Putative tRNA (cytidine(34)-2'-O)-methyltransferase (SAUSA300_1805) in Staphylococcus aureus

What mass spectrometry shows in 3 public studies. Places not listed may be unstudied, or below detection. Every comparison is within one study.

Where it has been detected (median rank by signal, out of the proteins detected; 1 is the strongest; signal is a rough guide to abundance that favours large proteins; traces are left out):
* cultured cells | no. 850 of 1900 (3 studies, 730 to 870)

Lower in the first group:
* 6 µM L15 (5 h) vs DMSO — Staphylococcus aureus USA300 Lac (JE2) cells — 2-fold (n=4)
* 16 h vs 3 h of growth — secreted proteins from Staphylococcus aureus USA300 LAC cultures grown in TSB — 3.5-fold (n=4)